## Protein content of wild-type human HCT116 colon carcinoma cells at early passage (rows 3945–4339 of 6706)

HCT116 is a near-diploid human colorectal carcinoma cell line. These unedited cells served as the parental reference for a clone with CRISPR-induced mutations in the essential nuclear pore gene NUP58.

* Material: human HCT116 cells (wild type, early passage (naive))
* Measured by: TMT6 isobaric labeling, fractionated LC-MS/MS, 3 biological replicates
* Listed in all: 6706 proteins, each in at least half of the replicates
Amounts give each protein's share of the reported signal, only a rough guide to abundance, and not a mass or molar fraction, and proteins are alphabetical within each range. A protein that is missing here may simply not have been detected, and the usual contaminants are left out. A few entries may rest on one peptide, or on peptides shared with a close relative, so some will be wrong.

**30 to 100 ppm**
Selenoprotein H (A0A087WYP2); Helicase SRCAP (A0A0A0MS59); Lysophosphatidylserine lipase ABHD12 (ABHD12); Monoacylglycerol lipase ABHD6 (ABHD6); Abl interactor 2 (ABI2); Acyl-CoA dehydrogenase family member 11 (ACAD11); Adhesion G protein-coupled receptor E5 (ADGRE5); AF4/FMR2 family member 4 (AFF4); Arf-GAP with GTPase, ANK repeat and PH domain-containing protein 3 (AGAP3); 1-acyl-sn-glycerol-3-phosphate acyltransferase beta (AGPAT2); 1-acyl-sn-glycerol-3-phosphate acyltransferase gamma (AGPAT3); A-kinase anchor protein 17A (AKAP17A); RAC-beta serine/threonine-protein kinase (AKT2); AKT-interacting protein (AKTIP); DNA oxidative demethylase ALKBH1 (ALKBH1); Ankyrin-3 (ANK3); AP-1 complex subunit sigma-3 (AP1S3); Cotranscriptional regulator ARB2A (ARB2A); Protein ARK2N (ARK2N); LisH domain-containing protein ARMC9 (ARMC9); cAMP-regulated phosphoprotein 19 (ARPP19); Arf-GAP with SH3 domain, ANK repeat and PH domain-containing protein 2 (ASAP2); ASNSD1 upstream open reading frame protein (ASDURF); Ubiquitin-like-conjugating enzyme ATG3 (ATG3); ATP synthase F(0) complex subunit e, mitochondrial (ATP5ME).
Attractin (ATRN); Basal cell adhesion molecule (BCAM); Breakpoint cluster region protein (BCR); Serine hydrolase BPHL (BPHL); Bromodomain-containing protein 9 (BRD9); RUS1 family protein C16orf58 (C16ORF58); UPF0711 protein C18orf21 (C18ORF21); Nuclear nucleic acid-binding protein C1D (C1D); UPF0688 protein C1orf174 (C1orf174); UPF0461 protein C5orf24 (C5ORF24); Calcium/calmodulin-dependent protein kinase type II subunit gamma (CAMK2G); Calmodulin-regulated spectrin-associated protein 3 (CAMSAP3); Protein CASC3 (CASC3); Caveolae-associated protein 3 (CAVIN3); E3 ubiquitin-protein ligase Hakai (CBLL1); Coiled-coil domain-containing protein 134 (CCDC134); Girdin (CCDC88A); Coiled-coil domain-containing protein 90B, mitochondrial (CCDC90B); Cyclin-D1-binding protein 1 (CCNDBP1); Cyclin-K (CCNK); Cyclin-L1 (CCNL1); Cyclin-T2 (CCNT2); CD2 antigen cytoplasmic tail-binding protein 2 (CD2BP2); CD59 glycoprotein (CD59); Tetraspanin (CD81).
Cyclin-dependent kinase 13 (CDK13); Cyclin-dependent kinase 17 (CDK17); Centrosomal protein of 290 kDa (CEP290); Ceramide synthase 6 (CERS6); MICOS complex subunit (CHCHD6); Charged multivesicular body protein 3 (CHMP3); Probable cytosolic iron-sulfur protein assembly protein CIAO1 (CIAO1); CDGSH iron-sulfur domain-containing protein 1 (CISD1); Cip1-interacting zinc finger protein (CIZ1); CLK4-associating serine/arginine rich protein (CLASRP); Claudin-4 (CLDN4); Lipid scramblase CLPTM1L (CLPTM1L); Claspin (CLSPN); COX assembly mitochondrial protein homolog (CMC1); Cytochrome c oxidase assembly factor 1 homolog (COA1); Cytochrome c oxidase assembly factor 7 (COA7); Collagen alpha-1(VI) chain (COL6A1); COMM domain-containing protein 2 (COMMD2); 5-demethoxyubiquinone hydroxylase, mitochondrial (COQ7); Cytochrome c oxidase subunit 5B, mitochondrial (COX5B); Cyclic AMP-responsive element-binding protein 1 (CREB1); Lambda-crystallin homolog (CRYL1); Cystatin-C (CST3); Cystatin-B (CSTB); CWF19-like protein 2 (CWF19L2).
DAZ-associated protein 1 (DAZAP1); DDB1- and CUL4-associated factor 16 (DCAF16); Dynactin subunit 6 (DCTN6); N(G),N(G)-dimethylarginine dimethylaminohydrolase 1 (DDAH1); Density-regulated protein (DENR); Diacylglycerol kinase zeta (DGKZ); 2-oxoadipate dehydrogenase complex component E1 (DHTKD1); DIS3-like exonuclease 1 (DIS3L); 5-hydroxymethyl-dUMP N-hydrolase (DNPH1); Dedicator of cytokinesis protein 6 (DOCK6); 2-(3-amino-3-carboxypropyl)histidine synthase subunit 2 (DPH2); Protein Dr1 (DR1); Ribonuclease 3 (DROSHA); Kinetochore-associated protein DSN1 homolog (DSN1); tRNA-dihydrouridine(16/17) synthase (DUS1L); tRNA-dihydrouridine(20) synthase [NAD(P)+]-like (DUS2); Dual specificity protein phosphatase 12 (DUSP12); Dual specificity protein phosphatase 23 (DUSP23); Segment polarity protein dishevelled homolog DVL-1 (DVL1); Zinc finger protein 587 (E7EP41); E2F-associated phosphoprotein (EAPP); Endothelin-converting enzyme 2 (ECE2); Protein phosphatase 1 regulatory subunit 29 (ELFN2); ELM2 and SANT domain-containing protein 1 (ELMSAN1); Bis(5'-adenosyl)-triphosphatase ENPP4 (ENPP4).
EGF domain-specific O-linked N-acetylglucosamine transferase (EOGT); Band 4.1-like protein 5 (EPB41L5); Bifunctional epoxide hydrolase 2 (EPHX2); Epsin-2 (EPN2); Proepiregulin (EREG); Endoplasmic reticulum lectin 1 (ERLEC1); Ethanolamine kinase 1 (ETNK1); Fumarylacetoacetase (FAH); Oxaloacetate tautomerase FAHD2A, mitochondrial (FAHD2A); Serine protease FAM111A (FAM111A); Protein NOXP20 (FAM114A1); Soluble lamin-associated protein of 75 kDa (FAM169A); Chromosome 20 open reading frame 129 (FAM83D); FERM, ARHGEF and pleckstrin domain-containing protein 2 (FARP2); Phenylalanine--tRNA ligase, mitochondrial (FARS2); F-box only protein 28 (FBXO28); F-box only protein 3 (FBXO3); F-box only protein 6 (FBXO6); FAD synthase (FLAD1); Choline/ethanolamine transporter FLVCR1 (FLVCR1); Formin-like protein 2 (FMNL2); Fructosamine-3-kinase (FN3K); Formin-binding protein 4 (FNBP4); Fibronectin type III domain-containing protein 3B (FNDC3B); Fos-related antigen 1 (FOSL1).
Fucose-1-phosphate guanylyltransferase (FPGT); Fibronectin type III and SPRY domain-containing protein 1 (FSD1); Ferritin (FTH1); FUN14 domain-containing protein 2 (FUNDC2); Polypeptide N-acetylgalactosaminyltransferase 1 (GALNT1); Glycine cleavage system H protein, mitochondrial (GCSH); Alpha-galactosidase A (GLA); D-glucuronyl C5-epimerase (GLCE); Glycolipid transfer protein (GLTP); Guanine nucleotide-binding protein G(i) subunit alpha-1 (GNAI1); Guanine nucleotide-binding protein G(q) subunit alpha (GNAQ); Golgi phosphoprotein 3-like (GOLPH3L); Golgi reassembly-stacking protein 2 (GORASP2); Glypican-1 (GPC1); Glycerophosphocholine phosphodiesterase GPCPD1 (GPCPD1); GPN-loop GTPase 1 (GPN1); Alanine aminotransferase 2 (GPT2); Growth factor receptor-bound protein 7 (GRB7); Grainyhead-like protein 2 homolog (GRHL2); G2 and S phase-expressed protein 1 (GTSE1); Translation factor GUF1, mitochondrial (GUF1); Histone H3 (H3-3B); Histone H3-7 (H3-7); Hydroxyacylglutathione hydrolase, mitochondrial (HAGH); HAUS augmin-like complex subunit 2 (HAUS2).
HAUS augmin-like complex subunit 8 (HAUS8); 5'-deoxynucleotidase HDDC2 (HDDC2); HEAT repeat-containing protein 3 (HEATR3); Biotin--protein ligase (HLCS); High mobility group protein 20A (HMG20A); Hippocalcin-like protein 1 (HPCAL1); Hermansky-Pudlak syndrome 5 protein (HPS5); 3-keto-steroid reductase/17-beta-hydroxysteroid dehydrogenase 7 (HSD17B7); Serine protease HTRA2, mitochondrial (HTRA2); Immediate early response 3-interacting protein 1 (IER3IP1); Intraflagellar transport protein 81 homolog (IFT81); Inhibitor of nuclear factor kappa-B kinase subunit beta (IKBKB); Inositol monophosphatase 2 (IMPA2); Inner centromere protein (INCENP); Inositol polyphosphate 1-phosphatase (INPP1); Type II inositol 1,4,5-trisphosphate 5-phosphatase (INPP5B); Integrator complex subunit 14 (INTS14); Ras GTPase-activating-like protein IQGAP2 (IQGAP2); Interleukin-1 receptor-associated kinase 1 (IRAK1); Interferon regulatory factor 3 (IRF3); Katanin p60 ATPase-containing subunit A-like 1 (KATNAL1); Katanin p80 WD40 repeat-containing subunit B1 (KATNB1); Lysine-specific demethylase 4A (KDM4A); Kinesin-like protein KIF7 (KIF7); Protein KTI12 homolog (KTI12).
Serine beta-lactamase-like protein LACTB, mitochondrial (LACTB); Lysosome-associated membrane glycoprotein 2 (LAMP2); Ligand-dependent corepressor (LCOR); Lipid droplet-associated hydrolase (LDAH); Low-density lipoprotein receptor (LDLR); Leukocyte receptor cluster member 8 (LENG8); Phospholysine phosphohistidine inorganic pyrophosphate phosphatase (LHPP); Lipase maturation factor 2 (LMF2); Lysophospholipid acyltransferase 5 (LPCAT3); Leucine-rich repeat-containing protein 1 (LRRC1); ADP-ribose glycohydrolase MACROD1 (MACROD1); Macrophage erythroblast attacher (MAEA); Mitogen-activated protein kinase kinase kinase 6 (MAP3K6); Mitogen-activated protein kinase 13 (MAPK13); Mitochondrial antiviral-signaling protein (MAVS); Cell surface glycoprotein MUC18 (MCAM); Mediator of RNA polymerase II transcription subunit 13-like (MED13L); Mediator of RNA polymerase II transcription subunit 18 (MED18); Mediator of RNA polymerase II transcription subunit 20 (MED20); Myocyte-specific enhancer factor 2D (MEF2D); Maternal embryonic leucine zipper kinase (MELK); Melanotransferrin (MELTF); Ribosome assembly protein METTL17, mitochondrial (METTL17); Major facilitator superfamily domain-containing protein 10 (MFSD10); [F-actin]-monooxygenase MICAL1 (MICAL1).
Mesoderm induction early response protein 1 (MIER1); Protein Mis18-alpha (MIS18A); Mis18-binding protein 1 (MIS18BP1); Alternative protein MKKS (MKKS); Corrinoid adenosyltransferase MMAB (MMAB); ER membrane protein complex subunit 5 (MMGT1); Meiotic nuclear division protein 1 homolog (MND1); Adenylyltransferase and sulfurtransferase MOCS3 (MOCS3); Motile sperm domain-containing protein 2 (MOSPD2); Mannose-6-phosphate isomerase (MPI); MAGUK p55 subfamily member 2 (MPP2); Large ribosomal subunit protein uL23m (MRPL23); Large ribosomal subunit protein bL27m (MRPL27); 39S ribosomal protein L34, mitochondrial (MRPL34); 39S ribosomal protein L4, mitochondrial (MRPL4); 39S ribosomal protein L42, mitochondrial (MRPL42); Large ribosomal subunit protein mL55 (MRPL55); Small ribosomal subunit protein uS3m (MRPS24); Methylsterol monooxygenase 1 (MSMO1); Mitochondrial peptide methionine sulfoxide reductase (MSRA); Macrophage-stimulating protein receptor (MST1R); Microtubule cross-linking factor 2 (MTCL2); Transcription termination factor 1, mitochondrial (MTERF1); Phosphatidylinositol-3,5-bisphosphate 3-phosphatase MTMR6 (MTMR6); Peptide chain release factor 1-like, mitochondrial (MTRF1L).
Multivesicular body subunit 12A (MVB12A); Mevalonate kinase (MVK); Myeloid differentiation primary response protein MyD88 (MYD88); Unconventional myosin-XVIIIb (MYO18B); Unconventional myosin-XIX (MYO19); Deubiquitinase MYSM1 (MYSM1); Nuclear prelamin A recognition factor (NARF); Protein arginine methyltransferase NDUFAF7, mitochondrial (NDUFAF7); Nectin-2 (NECTIN2); Protein NEDD8-MDP1 (NEDD8); Neuralized-like protein 4 (NEURL4); Nuclear factor 1 X-type (NFIX); NF-X1-type zinc finger protein NFXL1 (NFXL1); NHS-like protein 1 (NHSL1); Nucleoplasmin-3 (NPM3); Nuclear receptor-binding protein (NRBP1); Kinetochore-associated protein NSL1 homolog (NSL1); Outer dense fiber protein 2 (ODF2); Protein odr-4 homolog (ODR4); Osteoclast-stimulating factor 1 (OSTF1); Oxidoreductase NAD-binding domain-containing protein 1 (OXNAD1); Oxidation resistance protein 1 (OXR1); Polyadenylate-binding protein 2 (PABPN1); PAS domain-containing serine/threonine-protein kinase (PASK); PRKC apoptosis WT1 regulator protein (PAWR).
Protein PAXX (PAXX); [Pyruvate dehydrogenase (acetyl-transferring)] kinase isozyme 3, mitochondrial (PDK3); PDZ and LIM domain protein 2 (PDLIM2); Prefoldin subunit 1 (PFDN1); Prefoldin subunit 4 (PFDN4); 6-phosphofructo-2-kinase/fructose-2,6-bisphosphatase 3 (PFKFB3); Phosphatidylinositol 4-kinase type 2 beta (PI4K2B); E3 SUMO-protein ligase PIAS2 (PIAS2); Phosphatidylinositol 3-kinase regulatory subunit alpha (PIK3R1); 1-phosphatidylinositol 3-phosphate 5-kinase (PIKFYVE); Serine/threonine-protein kinase N3 (PKN3); Pleckstrin homology domain-containing family G member 3 (PLEKHG3); Pleckstrin homology domain-containing family H member 3 (PLEKHH3); Procollagen-lysine,2-oxoglutarate 5-dioxygenase 2 (PLOD2); Centrosomal protein POC5 (POC5); Protein O-glucosyltransferase 2 (POGLUT2); DNA polymerase alpha subunit B (POLA2); DNA-directed RNA polymerase II subunit RPB7 (POLR2G); DNA-directed RNA polymerase III subunit RPC5 (POLR3E); Protein O-mannose kinase (POMK); Ribonuclease P protein subunit p20 (POP7); Peptidyl-prolyl cis-trans isomerase (PPIL3); Protoporphyrinogen oxidase (PPOX); Serine/threonine-protein phosphatase (PPP2CA); Serine/threonine-protein phosphatase 4 catalytic subunit (PPP4C).
Serine/threonine-protein kinase D2 (PRKD2); Phosphatidylserine synthase 1 (PTDSS1); Protein tyrosine phosphatase type IVA 2 (PTP4A2); Pseudouridylate synthase 7 homolog-like protein (PUS7L); tRNA pseudouridine synthase-like 1 (PUSL1); Poliovirus receptor (PVR); Pyrroline-5-carboxylate reductase (PYCRL); Ras-related protein Rab-11A (RAB11A); Ras-related protein Rab-11B (RAB11B); Ras-related protein Rab-3A (RAB3A); GEL complex subunit OPTI (RAB5IF); Prenylated Rab acceptor protein 1 (RABAC1); Rab9 effector protein with kelch motifs (RABEPK); Rab5 GDP/GTP exchange factor (RABGEF1); Ras-related C3 botulinum toxin substrate 1 (RAC1); Probable arginine--tRNA ligase, mitochondrial (RARS2); Ras GTPase-activating protein 2 (RASA2); Recombining-binding protein suppressor of hairless (RBPJ); Receptor expression-enhancing protein 6 (REEP6); Oligoribonuclease, mitochondrial (REXO2); Protein RFT1 homolog (RFT1); Synembryn-B (RIC8B); E3 ubiquitin-protein transferase RMND5A (RMND5A); E3 ubiquitin-protein ligase RNF169 (RNF169); E3 ubiquitin-protein ligase RNF25 (RNF25).
Replication protein A 14 kDa subunit (RPA3); Ribosomal protein eL42-like (RPL36AL); Suppressor APC domain-containing protein 2 (SAPCD2); Secernin-2 (SCRN2); Stromal cell-derived factor 2 (SDF2); Protein sel-1 homolog 1 (SEL1L); Sideroflexin-4 (SFXN4); Sigma non-opioid intracellular receptor 1 (SIGMAR1); Solute carrier family 12 member 7 (SLC12A7); Mitochondrial ornithine transporter 1 (SLC25A15); Solute carrier family 25 member 32 (SLC25A32); Glucose-6-phosphate exchanger SLC37A4 (SLC37A4); High affinity cationic amino acid transporter 1 (SLC7A1); Cystine/glutamate transporter (SLC7A11); Mothers against decapentaplegic homolog 3 (SMAD3); SWI/SNF-related matrix-associated actin-dependent regulator of chromatin subfamily D member 1 (SMARCD1); Protein-lysine N-trimethyltransferase SMYD5 (SMYD5); U11/U12 small nuclear ribonucleoprotein 48 kDa protein (SNRNP48); U1 small nuclear ribonucleoprotein C (SNRPC); Small nuclear ribonucleoprotein E (SNRPE); Sorting nexin-17 (SNX17); Sorting nexin-18 (SNX18); Kunitz-type protease inhibitor 1 (SPINT1); Protein sprouty homolog 4 (SPRY4); Protein SPT2 homolog (SPTY2D1).
Sulfiredoxin-1 (SRXN1); Protein phosphatase Slingshot homolog 1 (SSH1); Translocon-associated protein subunit beta (SSR2); Translocon-associated protein subunit gamma (SSR3); RNA polymerase II subunit A C-terminal domain phosphatase SSU72 (SSU72); Signal transducing adapter molecule 1 (STAM); Signal transducing adapter molecule 2 (STAM2); PCTP-like protein (STARD10); Serine/threonine-protein kinase 38-like (STK38L); STE20-related kinase adapter protein alpha (STRADA); Syntaxin-4 (STX4); Syntaxin-binding protein 3 (STXBP3); Synaptojanin-1 (SYNJ1); E3 ubiquitin-protein ligase synoviolin (SYVN1); Serine/threonine-protein kinase TAO3 (TAOK3); TBC1 domain family member 1 (TBC1D1); TBC1 domain family member 10A (TBC1D10A); Transcription factor 12 (TCF12); Transcription factor E2-alpha (TCF3); Trans-Golgi network integral membrane protein 2 (TGOLN2); Protein THEM6 (THEM6); Transmembrane protein 126A (TMEM126A); Protein kish-A (TMEM167A); Transmembrane protein 237 (TMEM237); Cell cycle control protein 50A (TMEM30A).
Transmembrane protein 41B (TMEM41B); Tumor necrosis factor alpha-induced protein 8 (TNFAIP8); Non-receptor tyrosine-protein kinase TNK1 (TNK1); Toll-interacting protein (TOLLIP); DNA topoisomerase 3-alpha (TOP3A); Torsin-1A (TOR1A); Tumor protein D53 (TPD52L1); Tubulin polymerization-promoting protein (TPPP); Trafficking protein particle complex subunit 5 (TRAPPC5); Tripartite motif-containing protein 2 (TRIM2); Tripartite motif-containing protein 3 (TRIM3); E3 ubiquitin-protein ligase TRIM56 (TRIM56); tRNA (adenine(58)-N(1))-methyltransferase catalytic subunit TRMT61A (TRMT61A); tRNA (adenine(58)-N(1))-methyltransferase, mitochondrial (TRMT61B); Tetraspanin-14 (TSPAN14); Tetratricopeptide repeat protein 38 (TTC38); Ubiquitin-conjugating enzyme E2 D3 (UBE2D3); UBX domain-containing protein 4 (UBXN4); UBX domain-containing protein 6 (UBXN6); Protein unc-119 homolog A (UNC119); Uracil-DNA glycosylase (UNG); Ubiquitin carboxyl-terminal hydrolase 22 (USP22); rRNA-processing protein UTP23 homolog (UTP23); Selenoprotein S (VIMP); Intermembrane lipid transfer protein VPS13B (VPS13B).
Vacuolar protein sorting-associated protein 53 homolog (VPS53); Vacuolar protein sorting-associated protein 8 homolog (VPS8); Vesicle transport through interaction with t-SNAREs homolog 1B (VTI1B); WD repeat and FYVE domain-containing protein 1 (WDFY1); WD repeat-containing protein 37 (WDR37); WD repeat-containing protein 6 (WDR6); WD repeat domain phosphoinositide-interacting protein 2 (WIPI2); Telomerase Cajal body protein 1 (WRAP53); NEDD4-like E3 ubiquitin-protein ligase WWP2 (WWP2); YEATS domain-containing protein 2 (YEATS2); Zinc finger BED domain-containing protein 4 (ZBED4); Zinc finger and BTB domain-containing protein 11 (ZBTB11); Zinc finger and BTB domain-containing protein 7A (ZBTB7A); Palmitoyltransferase ZDHHC20 (ZDHHC20); Zinc finger MYND domain-containing protein 11 (ZMYND11); Zinc finger protein 330 (ZNF330); Zinc finger protein 384 (ZNF384); HCG1643764, isoform CRA_b (ZNF574); Zinc finger protein 668 (ZNF668); Zyxin (ZYX).